# Sus scrofa ORM1 (Alpha-1-acid glycoprotein)

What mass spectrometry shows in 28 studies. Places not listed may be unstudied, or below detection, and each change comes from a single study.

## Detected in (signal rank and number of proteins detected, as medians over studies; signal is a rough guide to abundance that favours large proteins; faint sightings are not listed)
- blood plasma: no. 14 of 1000 (1 study)
- blood serum: no. 9 of 320 (1 study)
- right atrium: no. 68 of 5200 (1 study)
- lung: no. 88 of 4200 (2 studies, 4 to 170)
- left atrium: no. 120 of 5200 (1 study)
- left ventricle: no. 120 of 5000 (1 study)
- right ventricle: no. 130 of 5000 (1 study)
- skeletal muscle: no. 50 of 780 (1 study)
- jejunum (Sus scrofa domesticus with Porcine epidemic diarrhea virus): no. 76 of 1300 (1 study)
- lung: no. 150 of 4600 (1 study)
- fermented sausage (Sus scrofa with Lactococcus lactis): no. 97 of 1900 (1 study)
- lung upper lobe: no. 120 of 2900 (1 study)
- breast: no. 130 of 2200 (1 study)
- lung lower lobe: no. 160 of 3200 (1 study)
- cerebrospinal fluid: no. 77 of 740 (1 study)
- jejunum: no. 120 of 1300 (1 study)
- airway leukocytes: no. 190 of 2400 (1 study)
- heart left ventricle: no. 210 of 2400 (2 studies, 150 to 270)
- distal colon: no. 290 of 3200 (1 study)
- stomach fundus: no. 260 of 2400 (1 study)
- skeletal muscle: no. 250 of 1900 (2 studies, 230 to 270)
- pancreas: no. 480 of 6500 (2 studies, 21 to 940)
- liver: no. 400 of 3700 (2 studies, 24 to 780)
- stomach pylorus: no. 590 of 3000 (1 study)
- endometrium: no. 940 of 5100 (1 study)
- cecum: no. 830 of 3500 (1 study)
- duodenum: no. 880 of 3500 (1 study)
- heart: no. 780 of 2400 (1 study)
- kidney: no. 970 of 3300 (1 study)
- proximal colon: no. 1100 of 3500 (1 study)
- heart: no. 760 of 1400 (1 study)
- anterior pituitary cells: no. 2500 of 6400 (1 study)
- ileum: no. 1900 of 3300 (1 study)

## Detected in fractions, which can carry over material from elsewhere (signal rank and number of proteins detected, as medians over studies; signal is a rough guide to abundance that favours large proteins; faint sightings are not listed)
- blood plasma, depleted of abundant proteins: no. 25 of 1100 (1 study)
- blood serum, depleted of abundant proteins: no. 18 of 390 (1 study)
- kidney, cytosol: no. 110 of 1600 (1 study)
- liver, cytosol: no. 190 of 1300 (1 study)
- liver, microsomes: no. 310 of 1800 (1 study)

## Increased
- skeletal muscle (tibialis cranialis) of 3.5-month-old pigs | Duchenne muscular dystrophy model (DMD exon 52 deletion) vs wild type | 2.1-fold (n=3)